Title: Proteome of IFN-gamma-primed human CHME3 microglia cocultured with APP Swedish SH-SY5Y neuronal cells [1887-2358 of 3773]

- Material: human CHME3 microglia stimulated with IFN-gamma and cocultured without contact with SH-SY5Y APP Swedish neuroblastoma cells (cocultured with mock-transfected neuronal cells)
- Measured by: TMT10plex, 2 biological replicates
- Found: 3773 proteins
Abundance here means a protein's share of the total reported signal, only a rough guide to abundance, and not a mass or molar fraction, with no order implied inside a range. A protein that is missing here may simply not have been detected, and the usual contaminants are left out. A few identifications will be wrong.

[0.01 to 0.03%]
A0A0A6YYB7 (Rap guanine nucleotide exchange factor 6); A0A0B4J2E5 (Protein LOC102724159); AAMP (Angio-associated migratory cell protein); ABCB8 (Mitochondrial potassium channel ATP-binding subunit); ABCD3 (ATP-binding cassette sub-family D member 3); ABHD12 (Lysophosphatidylserine lipase ABHD12); ABR (Active breakpoint cluster region-related protein); ACO1 (Cytoplasmic aconitate hydratase); ACOT7 (Cytosolic acyl coenzyme A thioester hydrolase); ACOX1 (Peroxisomal acyl-coenzyme A oxidase 1).
ACSL4 (Long-chain-fatty-acid--CoA ligase 4); ACSS2 (Acetyl-coenzyme A synthetase, cytoplasmic); ACTL6A (Actin-like protein 6A); ADAM10 (Disintegrin and metalloproteinase domain-containing protein 10); ADAM22 (Disintegrin and metalloproteinase domain-containing protein 22); ADI1 (1,2-dihydroxy-3-keto-5-methylthiopentene dioxygenase); ADO (2-aminoethanethiol dioxygenase); ADPRS (ADP-ribosylhydrolase ARH3); AFG2A (ATPase family gene 2 protein homolog A); AK2 (Adenylate kinase 2, mitochondrial).
AKR1B1 (Aldo-keto reductase family 1 member B1); ALCAM (CD166 antigen); ANAPC2 (Anaphase-promoting complex subunit 2); ANXA11 (Annexin A11); AP2B1 (AP-2 complex subunit beta); ARF3 (ADP-ribosylation factor 3); ARID2 (AT-rich interactive domain-containing protein 2); ARID4B (AT-rich interactive domain-containing protein 4B); ARMC6 (Armadillo repeat-containing protein 6); ASAP1 (Arf-GAP with SH3 domain, ANK repeat and PH domain-containing protein 1).
ASH2L (Set1/Ash2 histone methyltransferase complex subunit ASH2); ASS1 (Argininosuccinate synthase); ATAD2 (ATPase family AAA domain-containing protein 2); ATG3 (Ubiquitin-like-conjugating enzyme ATG3); ATP5PB (ATP synthase peripheral stalk subunit b, mitochondrial); ATP6AP1 (ATPase, H+ transporting, lysosomal accessory protein 1, isoform CRA_c); ATP6V0D1 (V-type proton ATPase subunit d 1); AURKB (Aurora kinase B); BASP1 (Brain acid soluble protein 1); BDH2 (Dehydrogenase/reductase SDR family member 6).
BECN1 (Beclin-1); BLMH (Bleomycin hydrolase); BLVRA (Biliverdin reductase A); BPHL (Serine hydrolase BPHL); BRD4 (Bromodomain-containing protein 4); BRD7 (Bromodomain-containing protein 7); BST2 (Bone marrow stromal antigen 2); BUB1B (Mitotic checkpoint serine/threonine-protein kinase BUB1 beta); BUD13 (BUD13 homolog); BUD23 (18S rRNA (guanine-N(7))-methyltransferase).
BUD31 (Protein BUD31 homolog); C8orf33 (UPF0488 protein C8orf33); CAPZA2 (F-actin-capping protein subunit alpha-2); CCDC9 (Coiled-coil domain-containing protein 9); CCDC90B (Coiled-coil domain-containing protein 90B, mitochondrial); CCNB2 (G2/mitotic-specific cyclin-B2); CD46 (Membrane cofactor protein); CDC42 (Cell division control protein 42 homolog); CDCA8 (Borealin); CDK9 (Cyclin-dependent kinase 9).
CDKN2AIP (CDKN2A-interacting protein); CEBPZ (CCAAT/enhancer-binding protein zeta); CHAMP1 (Chromosome alignment-maintaining phosphoprotein 1); CHM (Rab proteins geranylgeranyltransferase component A 1); CHMP2B (Charged multivesicular body protein 2b); CHMP4B (Charged multivesicular body protein 4b); CHST14 (Carbohydrate sulfotransferase 14); CIRBP (Cold-inducible RNA-binding protein); CKM (Creatine kinase M-type); CLPTM1 (Putative lipid scramblase CLPTM1).
CNOT10 (CCR4-NOT transcription complex subunit 10); COA7 (Cytochrome c oxidase assembly factor 7); COG2 (Conserved oligomeric Golgi complex subunit 2); COPS5 (COP9 signalosome complex subunit 5); COPS6 (COP9 signalosome complex subunit 6); COPZ1 (Coatomer subunit zeta-1); COQ9 (Ubiquinone biosynthesis protein COQ9, mitochondrial); CPNE1 (Copine-1); CPSF2 (Cleavage and polyadenylation specificity factor subunit 2); CRIM1 (Cysteine-rich motor neuron 1 protein).
CRIP2 (Cysteine-rich protein 2); CRKL (Crk-like protein); CSNK2B (Casein kinase II subunit beta); CSTF1 (Cleavage stimulation factor subunit 1); CSTF2T (Cleavage stimulation factor subunit 2 tau variant); CTDP1 (RNA polymerase II subunit A C-terminal domain phosphatase); CTPS2 (CTP synthase 2); CTSZ (Cathepsin Z); CUEDC2 (CUE domain-containing protein 2); CYB5A (Cytochrome b5).
CYBRD1 (Plasma membrane ascorbate-dependent reductase CYBRD1); CYCS (Cytochrome c); DAZAP1 (DAZ-associated protein 1); DCAF13 (DDB1- and CUL4-associated factor 13); DCK (Deoxycytidine kinase); DCPS (m7GpppX diphosphatase); DCTN3 (Dynactin subunit 3); DDAH1 (N(G),N(G)-dimethylarginine dimethylaminohydrolase 1); DDX56 (Probable ATP-dependent RNA helicase DDX56); DENR (Density-regulated protein).
DHX33 (ATP-dependent RNA helicase DHX33); DHX36 (ATP-dependent DNA/RNA helicase DHX36); DIAPH3 (Protein diaphanous homolog 3); DNAH10 (Dynein heavy chain 10, axonemal); DNAJB6 (DnaJ homolog subfamily B member 6); DNAJC10 (DnaJ homolog subfamily C member 10); DNAJC15 (DnaJ homolog subfamily C member 15); DNAJC19 (Mitochondrial import inner membrane translocase subunit TIM14); DPCD (Protein DPCD); DPP9 (Dipeptidyl peptidase 9).
DSG2 (Desmoglein-2); DSTN (Destrin); DTD1 (D-aminoacyl-tRNA deacylase 1); DVL2 (Segment polarity protein dishevelled homolog DVL-2); E9PAM4 (Phosphatidylinositol 4-kinase type 2); EDIL3 (EGF-like repeat and discoidin I-like domain-containing protein 3); EEF1A2 (Elongation factor 1-alpha 2); EHMT1 (Histone-lysine N-methyltransferase EHMT1); EIF2B1 (Translation initiation factor eIF2B subunit alpha); EIF2B5 (Translation initiation factor eIF-2B subunit epsilon).
EIF2D (Eukaryotic translation initiation factor 2D); EIF3J (Eukaryotic translation initiation factor 3 subunit J); EMG1 (Ribosomal RNA small subunit methyltransferase NEP1); EPHX1 (Epoxide hydrolase 1); EPN1 (Epsin-1); ERGIC3 (Endoplasmic reticulum-Golgi intermediate compartment protein 3); ERLIN2 (Erlin-2); FAM114A1 (Protein NOXP20); FAM120C (Constitutive coactivator of PPAR-gamma-like protein 2); FAM136A (Protein FAM136A).
FBXO22 (F-box only protein 22); FDPS (Farnesyl pyrophosphate synthase); FHL1 (Four and a half LIM domains protein 1); FHL3 (Four and a half LIM domains protein 3); FHOD1 (FH1/FH2 domain-containing protein 1); FKBP15 (FK506-binding protein 15); FKBP9 (Peptidyl-prolyl cis-trans isomerase FKBP9); FMR1 (Fragile X messenger ribonucleoprotein 1); FN3KRP (Ketosamine-3-kinase); FNDC3B (Fibronectin type III domain-containing protein 3B).
FOXK1 (Forkhead box protein K1); FSTL1 (Follistatin-related protein 1); FTL (Ferritin); FYCO1 (FYVE and coiled-coil domain-containing protein 1); GAK (Cyclin-G-associated kinase); GBP7 (Guanylate-binding protein 7); GCLM (Glutamate--cysteine ligase regulatory subunit); GDAP1 (Ganglioside-induced differentiation-associated protein 1); GLMN (Glomulin); GLRX3 (Glutaredoxin-3).
GMFB (Glia maturation factor beta); GNA13 (Guanine nucleotide-binding protein subunit alpha-13); GNAQ (Guanine nucleotide-binding protein G(q) subunit alpha); GNPAT (Dihydroxyacetone phosphate acyltransferase); GOLGA7 (Golgin subfamily A member 7); GOLM1 (Golgi membrane protein 1); GPRASP2 (G-protein coupled receptor-associated sorting protein 2); GRK2 (Beta-adrenergic receptor kinase 1); GRLF1 (GRLF1 protein); GRWD1 (Glutamate-rich WD repeat-containing protein 1).
GSTP1 (Glutathione S-transferase P); GTF2B (Transcription initiation factor IIB); GTPBP1 (GTP-binding protein 1); GYS1 (Glycogen [starch] synthase, muscle); HACL1 (2-hydroxyacyl-CoA lyase 1); HAX1 (HCLS1-associated protein X-1); HDAC1 (Histone deacetylase 1); HGH1 (Protein HGH1 homolog); HMGA1 (High mobility group protein HMG-I/HMG-Y); HMGCS1 (Hydroxymethylglutaryl-CoA synthase, cytoplasmic).
HMGN4 (High mobility group nucleosome-binding domain-containing protein 4); HNRNPH1 (Heterogeneous nuclear ribonucleoprotein H); HOMER3 (Homer protein homolog 3); HOOK3 (Protein Hook homolog 3); HSPA13 (Heat shock 70 kDa protein 13); IDH3G (Isocitrate dehydrogenase); IFT81 (Intraflagellar transport protein 81 homolog); ILK (Integrin-linked protein kinase); IMP4 (U3 small nucleolar ribonucleoprotein protein IMP4); ITGAV (Integrin alpha-V).
IWS1 (Protein IWS1 homolog); JAM3 (Junctional adhesion molecule C); JUP (Junction plakoglobin); KIAA0196 (WASH complex subunit strumpellin); KIF23 (Kinesin-like protein); KMT2A (Histone-lysine N-methyltransferase 2A); KPNA4 (Importin subunit alpha-3); KYAT3 (Kynurenine--oxoglutarate transaminase 3); L1CAM (Neural cell adhesion molecule L1); LARP4 (La-related protein 4).
LIG3 (DNA ligase 3); LIX1L (LIX1-like protein); LRBA (Lipopolysaccharide-responsive and beige-like anchor protein); LRRC20 (Leucine rich repeat containing 20, isoform CRA_e); LSS (Lanosterol synthase); LUC7L (Putative RNA-binding protein Luc7-like 1); LYPLA1 (Acyl-protein thioesterase 1); MAD2L1 (Mitotic spindle assembly checkpoint protein MAD2A); MAP2K4 (Dual specificity mitogen-activated protein kinase kinase 4); MAP2K7 (Dual specificity mitogen-activated protein kinase kinase 7).
MAP3K4 (Mitogen-activated protein kinase kinase kinase 4); MARCKS (Myristoylated alanine-rich C-kinase substrate); MBNL1 (Muscleblind-like protein 1); MCU (Calcium uniporter protein, mitochondrial); MDC1 (Mediator of DNA damage checkpoint protein 1); MED4 (Mediator of RNA polymerase II transcription subunit 4); MESD (LRP chaperone MESD); MMS19 (MMS19 nucleotide excision repair protein homolog); MORC3 (MORC family CW-type zinc finger protein 3); MORF4L1 (Mortality factor 4-like protein 1).
MRPL1 (Large ribosomal subunit protein uL1m); MRPL9 (39S ribosomal protein L9, mitochondrial); MRPS16 (Small ribosomal subunit protein bS16m); MRPS2 (Small ribosomal subunit protein uS2m); MRPS23 (Small ribosomal subunit protein mS23); MRPS31 (Small ribosomal subunit protein mS31); MRRF (Ribosome-recycling factor, mitochondrial); MRTFB (Myocardin-related transcription factor B); MSH3 (DNA mismatch repair protein Msh3); MTIF3 (Translation initiation factor IF-3, mitochondrial).
MTX1 (Metaxin-1); MYEF2 (Myelin expression factor 2); NAA40 (N-alpha-acetyltransferase 40); NAPA (Alpha-soluble NSF attachment protein); NAV1 (Neuron navigator 1); NCAM2 (Neural cell adhesion molecule 2); NCBP1 (Nuclear cap-binding protein subunit 1); NCLN (BOS complex subunit NCLN); NCOR2 (Nuclear receptor corepressor 2); NDUFV2 (NADH dehydrogenase [ubiquinone] flavoprotein 2, mitochondrial).
NECAP1 (Adaptin ear-binding coat-associated protein 1); NELFE (Negative elongation factor E); NF2 (Merlin); NFU1 (NFU1 iron-sulfur cluster scaffold homolog, mitochondrial); NIBAN2 (Protein Niban 2); NIP7 (60S ribosome subunit biogenesis protein NIP7 homolog); NMI (N-myc-interactor); NMT1 (Glycylpeptide N-tetradecanoyltransferase 1); NOP16 (Nucleolar protein 16); NQO1 (NAD(P)H dehydrogenase [quinone] 1).
NRDC (Nardilysin); NRK (Nik-related protein kinase); NSMCE3 (Non-structural maintenance of chromosomes element 3 homolog); NSUN2 (RNA cytosine C(5)-methyltransferase NSUN2); NT5DC1 (5'-nucleotidase domain-containing protein 1); NT5DC2 (5'-nucleotidase domain-containing protein 2); NXF1 (Nuclear RNA export factor 1); OGFR (Opioid growth factor receptor); OPTN (Optineurin); OSGEP (tRNA N6-adenosine threonylcarbamoyltransferase).
OTULIN (Ubiquitin thioesterase otulin); P3H3 (Prolyl 3-hydroxylase 3); PAF1 (RNA polymerase II-associated factor 1 homolog); PAK1IP1 (p21-activated protein kinase-interacting protein 1); PAPOLA (Poly(A) polymerase alpha); PARD3 (Partitioning defective 3 homolog); PBK (Lymphokine-activated killer T-cell-originated protein kinase); PCMT1 (Protein-L-isoaspartate O-methyltransferase); PCNP (PEST proteolytic signal-containing nuclear protein); PDCD5 (Programmed cell death protein 5).
PDPR (Pyruvate dehydrogenase phosphatase regulatory subunit, mitochondrial); PEA15 (Astrocytic phosphoprotein PEA-15); PFDN6 (Prefoldin subunit 6); PFKFB2 (6-phosphofructo-2-kinase/fructose-2,6-bisphosphatase 2); PGGT1B (Geranylgeranyl transferase type-1 subunit beta); PGRMC1 (Membrane-associated progesterone receptor component 1); PHF3 (PHD finger protein 3); PHIP (PH-interacting protein); PHOX2A (Paired mesoderm homeobox protein 2A); PIP4K2B (Phosphatidylinositol 5-phosphate 4-kinase type-2 beta).
PIP4K2C (Phosphatidylinositol 5-phosphate 4-kinase type-2 gamma); PITHD1 (PITH domain-containing protein 1); PITPNB (Phosphatidylinositol transfer protein beta isoform); PLCB3 (1-phosphatidylinositol 4,5-bisphosphate phosphodiesterase beta-3); PLD3 (5'-3' exonuclease PLD3); PLS1 (Plastin-1); PMPCA (Mitochondrial-processing peptidase subunit alpha); PNMA2 (Paraneoplastic antigen Ma2); PNPLA6 (Patatin-like phospholipase domain-containing protein 6); POLD3 (DNA polymerase delta subunit 3).
POLE3 (DNA polymerase epsilon subunit 3); POP5 (Ribonuclease P/MRP protein subunit POP5); PPP1R13L (RelA-associated inhibitor); PPP1R9B (Neurabin-2); PPP3CA (Protein phosphatase 3 catalytic subunit alpha); PRCP (Lysosomal Pro-X carboxypeptidase); PREPL (Prolyl endopeptidase-like); PRIM1 (DNA primase small subunit); PRKRA (Interferon-inducible double-stranded RNA-dependent protein kinase activator A); PRPF18 (Pre-mRNA-splicing factor 18).
PRPS1 (Ribose-phosphate pyrophosphokinase 1); PSMA5 (Proteasome subunit alpha type-5); PSMB1 (Proteasome subunit beta type-1); PSMB4 (Proteasome subunit beta type-4); PSMD5 (26S proteasome non-ATPase regulatory subunit 5); PSMD6 (26S proteasome non-ATPase regulatory subunit 6); PSME3IP1 (PSME3-interacting protein); PSME4 (Proteasome activator complex subunit 4); PTGES3L-AARSD1 (Protein PTGES3L-AARSD1); PTMS (Parathymosin).
PTPN2 (Tyrosine-protein phosphatase non-receptor type 2); PXDN (Peroxidasin homolog); RABL3 (Rab-like protein 3); RAD21 (Double-strand-break repair protein rad21 homolog); RANBP3 (Ran-binding protein 3); RAP1GDS1 (Rap1 GTPase-GDP dissociation stimulator 1); RBBP4 (Histone-binding protein RBBP4); RBBP6 (E3 ubiquitin-protein ligase RBBP6); RBP1 (Retinol binding protein 1, cellular); RCN2 (Reticulocalbin-2).
RELA (Transcription factor p65); REPS1 (RalBP1-associated Eps domain-containing protein 1); RHEB (GTP-binding protein Rheb); RIC8A (Chaperone Ric-8A); RIOK1 (Serine/threonine-protein kinase RIO1); RIOK3 (Serine/threonine-protein kinase RIO3); RNMT (mRNA cap guanine-N(7) methyltransferase); RNPEP (Aminopeptidase B); RPL27A (60S ribosomal protein L27a); RPL29 (Large ribosomal subunit protein eL29).
RPS27 (Small ribosomal subunit protein eS27); RRP36 (Ribosomal RNA processing protein 36 homolog); RTCA (RNA 3'-terminal phosphate cyclase); RUFY3 (Protein RUFY3); RYBP (RING1 and YY1-binding protein); SATB2 (DNA-binding protein SATB); SCAF4 (SR-related and CTD-associated factor 4); SCAMP3 (Secretory carrier-associated membrane protein 3); SCG2 (Secretogranin-2); SCP2 (Sterol carrier protein 2).
SDE2 (Splicing regulator SDE2); SDF2 (Stromal cell-derived factor 2); SDF2L1 (Stromal cell-derived factor 2-like protein 1); SDF4 (45 kDa calcium-binding protein); SEC11A (Signal peptidase complex catalytic subunit SEC11); SEC23B (Protein transport protein Sec23B); SERPINB6 (Serpin B6); SET (Protein SET); SETD7 (Histone-lysine N-methyltransferase SETD7); SH3GLB1 (Endophilin-B1).
SH3GLB2 (Endophilin-B2); SHCBP1 (SHC SH2 domain-binding protein 1); SLC12A9 (Solute carrier family 12 member 9); SLC16A3 (Monocarboxylate transporter 4); SLC1A5 (Neutral amino acid transporter B(0)); SLC25A11 (Mitochondrial 2-oxoglutarate/malate carrier protein); SLC25A20 (Mitochondrial carnitine/acylcarnitine carrier protein); SLC2A1 (Solute carrier family 2, facilitated glucose transporter member 1); SLC35A4 (SLC35A4 upstream open reading frame protein); SLC35B2 (Adenosine 3'-phospho 5'-phosphosulfate transporter 1).
SLC39A7 (Zinc transporter SLC39A7); SLC7A6OS (Probable RNA polymerase II nuclear localization protein SLC7A6OS); SMARCC1 (SWI/SNF complex subunit SMARCC1); SMPD4 (Sphingomyelin phosphodiesterase 4); SMYD5 (Protein-lysine N-trimethyltransferase SMYD5); SNAP29 (Synaptosomal-associated protein 29); SNIP1 (Smad nuclear-interacting protein 1); SORT1 (Sortilin); SP100 (Nuclear autoantigen Sp-100); SPAG5 (Sperm-associated antigen 5).
SPARC (SPARC); SPC25 (Kinetochore protein Spc25); SPCS2 (Signal peptidase complex subunit 2); SPR (Sepiapterin reductase); SRC (Proto-oncogene tyrosine-protein kinase Src); SRGAP2 (SLIT-ROBO Rho GTPase-activating protein 2); STAM (Signal transducing adapter molecule 1); STK4 (Serine/threonine-protein kinase 4); STMN2 (Stathmin); STRN (Striatin).
STX4 (Syntaxin-4); STXBP2 (Syntaxin-binding protein 2); STXBP4 (Syntaxin-binding protein 4); SUZ12 (Polycomb protein SUZ12); SYNJ2BP (Protein SYNJ2BP-COX16); SYNPO2 (Synaptopodin-2); TACC1 (Transforming acidic coiled-coil-containing protein 1); TAX1BP1 (Tax1-binding protein 1); TBC1D15 (TBC1 domain family member 15); TBL2 (Transducin beta-like protein 2).
TBL3 (Transducin beta-like protein 3); TEAD3 (Transcriptional enhancer factor TEF-5); THOC1 (THO complex subunit 1); THOC5 (THO complex subunit 5 homolog); TIGAR (Fructose-2,6-bisphosphatase TIGAR); TMEM87A (Transmembrane protein 87A); TMOD3 (Tropomodulin-3); TNFAIP2 (Tumor necrosis factor alpha-induced protein 2); TOE1 (Target of EGR1 protein 1); TPMT (Thiopurine S-methyltransferase).
TRIM22 (E3 ubiquitin-protein ligase TRIM22); TRIM26 (Tripartite motif-containing protein 26); TRIOBP (TRIO and F-actin-binding protein); TRIP11 (Thyroid receptor-interacting protein 11); TRIP13 (Pachytene checkpoint protein 2 homolog); TRRAP (Transformation/transcription domain-associated protein); TTC1 (Tetratricopeptide repeat protein 1); TTC27 (Tetratricopeptide repeat protein 27); TTLL12 (Tubulin--tyrosine ligase-like protein 12); TUBB (Tubulin beta chain).
TUBGCP3 (Gamma-tubulin complex component 3); TXNL1 (Thioredoxin-like protein 1); TXNRD2 (Thioredoxin reductase 2, mitochondrial); UBA5 (Ubiquitin-like modifier-activating enzyme 5); UBE2C (Ubiquitin-conjugating enzyme E2 C); UBE2T (Ubiquitin-conjugating enzyme E2 T); UBE2Z (Ubiquitin-conjugating enzyme E2 Z); UBE3A (Ubiquitin-protein ligase E3A); UBL5 (Ubiquitin-like protein 5); UBR5 (E3 ubiquitin-protein ligase UBR5).
UBXN1 (UBX domain-containing protein 1); UCHL5 (Ubiquitin carboxyl-terminal hydrolase isozyme L5); UFL1 (E3 UFM1-protein ligase 1); UFM1 (Ubiquitin-fold modifier 1); UHRF1 (E3 ubiquitin-protein ligase UHRF1); UQCRB (Cytochrome b-c1 complex subunit 7); UQCRC1 (Cytochrome b-c1 complex subunit 1, mitochondrial); UQCRH (Cytochrome b-c1 complex subunit 6, mitochondrial); URB1 (Nucleolar pre-ribosomal-associated protein 1); UROD (Uroporphyrinogen decarboxylase).
USP10 (Ubiquitin carboxyl-terminal hydrolase 10); USP13 (Ubiquitin carboxyl-terminal hydrolase 13); USP8 (Ubiquitin carboxyl-terminal hydrolase 8); UTP25 (U3 small nucleolar RNA-associated protein 25 homolog); UXT (Protein UXT); VCPIP1 (Deubiquitinating protein VCPIP1); VPS4A (Vacuolar protein sorting-associated protein 4A); VPS52 (Vacuolar protein sorting-associated protein 52 homolog); VTI1B (Vesicle transport through interaction with t-SNAREs homolog 1B); WDR70 (WD repeat-containing protein 70).
XPO4 (Exportin-4); XPO6 (Exportin-6); XRCC4 (DNA repair protein XRCC4); YBX3 (Y-box-binding protein 3); YLPM1 (YLP motif-containing protein 1); YTHDC2 (3'-5' RNA helicase YTHDC2); YTHDF2 (YTH domain-containing family protein 2); YWHAB (14-3-3 protein beta/alpha); ZC3H14 (Zinc finger CCCH domain-containing protein 14); ZFYVE16 (Zinc finger FYVE domain-containing protein 16).
ZGPAT (Zinc finger CCCH-type with G patch domain-containing protein); ZMYND8 (Protein kinase C-binding protein 1).

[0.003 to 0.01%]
CHCHD6 (MICOS complex subunit); COL18A1 (Collagen alpha-1(XVIII) chain); CYB5R1 (NADH-cytochrome b5 reductase 1); DNTTIP1 (Deoxynucleotidyltransferase terminal-interacting protein 1); DPYSL5 (Dihydropyrimidinase-related protein 5); DRAP1 (Dr1-associated corepressor); ECD (Protein ecdysoneless homolog); EMILIN1 (EMILIN-1); GABPB1 (GA-binding protein subunit beta-1); GNB1 (Guanine nucleotide-binding protein G(I)/G(S)/G(T) subunit beta-1); GSDMA (Gasdermin-A); HINT2 (Adenosine 5'-monophosphoramidase HINT2); IP6K1 (Inositol hexakisphosphate kinase 1); ME2 (NAD-dependent malic enzyme, mitochondrial); NSD2 (Histone-lysine N-methyltransferase NSD2); NUP85 (Nuclear pore complex protein Nup85); NUSAP1 (Nucleolar and spindle-associated protein 1).
NXN (Nucleoredoxin); POLA2 (DNA polymerase alpha subunit B); PRC1 (Protein regulator of cytokinesis 1); PRMT1 (Protein arginine N-methyltransferase 1); PUS1 (tRNA pseudouridine synthase); RAB11FIP1 (Rab11 family-interacting protein 1); RABIF (Guanine nucleotide exchange factor MSS4); RALGAPB (Ral GTPase-activating protein subunit beta); STXBP3 (Syntaxin-binding protein 3); TES (Testin); TM9SF4 (Transmembrane 9 superfamily member); UTP11 (Probable U3 small nucleolar RNA-associated protein 11); WDR36 (WD repeat-containing protein 36).